Probable DNA-directed RNA polymerases I, II, and III subunit RPABC3 (rpb-8) in Caenorhabditis elegans

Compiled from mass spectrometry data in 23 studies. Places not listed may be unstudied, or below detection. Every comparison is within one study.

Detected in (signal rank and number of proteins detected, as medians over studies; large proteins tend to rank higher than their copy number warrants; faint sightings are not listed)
gonad; rank 750 of 2500 (1 study)
whole organism; rank 1500 of 4500 (4 studies, 1000 to 2200)
larva; rank 1500 of 3300 (1 study)
young adult; rank 1500 of 3300 (2 studies, 750 to 2300)
intestine; rank 1300 of 2100 (1 study)
L4 larva; rank 2100 of 6000 (1 study)
whole animal; rank 1900 of 4700 (4 studies, 1500 to 1900)
whole body; rank 2100 of 5200 (6 studies, 1700 to 2300)
gravid adult; rank 1700 of 3400 (1 study)
dauer larva; rank 1800 of 3100 (1 study)

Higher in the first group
single whole adult Caenorhabditis elegans worms; adult day 10 vs adult day 5: 2x (n=10)
insoluble protein aggregates from Caenorhabditis elegans; day 6 vs day 0, wild type: 2.1x (n=3)
insoluble fraction of lysate from non-synchronized hsp-17 deletion Caenorhabditis elegans heated at 37 °C; added Sip1 vs no added chaperone: 2.3x (n=4)
whole adult C. elegans worms; day 15 vs day 1 of adulthood, wild type: 1.5x (n=4)
whole adult Caenorhabditis elegans worms fed E. coli HT115; ncl-1 RNAi vs control RNAi at adult day 12: 1.7x (n=5)

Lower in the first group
single whole adult Caenorhabditis elegans worms; adult day 5 vs adult day 1: 1.5x (n=11)
whole adult Caenorhabditis elegans worms fed E. coli HT115; adult day 12 vs adult day 2, both control RNAi: 1.9x (n=5)

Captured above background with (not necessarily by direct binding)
GFP-Trap pull-downs from Caenorhabditis elegans; GCN-1 pull-down vs N2 control: 5.4x (n=3)
streptavidin pull-downs from young adult Caenorhabditis elegans with transgenes expressed in body wall muscle; UNC-45-miniTurbo proximity labelling vs UNC-45-FLAG negative control: quantified only in UNC-45 miniTurbo (n=5)

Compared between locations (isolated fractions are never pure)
Caenorhabditis elegans; gonad vs intestine, single-worm tissue: 3x higher (n=6)
Caenorhabditis elegans; gonad vs intestine, tissue pooled from five worms: 1.8x higher (n=4)
Caenorhabditis elegans; gonad vs intestine: 5.4x higher (n=3)